== Sus scrofa XP_003131557.1 (60S ribosomal protein L19) ==

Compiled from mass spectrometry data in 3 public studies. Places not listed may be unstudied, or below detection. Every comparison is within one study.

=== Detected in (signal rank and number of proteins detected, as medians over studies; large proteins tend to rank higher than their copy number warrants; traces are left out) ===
muscle satellite cells; rank 150 of 2700 (1 study)
skeletal muscle; rank 870 of 1800 (2 studies, 660 to 1100)
heart; rank 1000 of 1700 (1 study)
skeletal muscle (upper arm); rank 1000 of 1600 (1 study)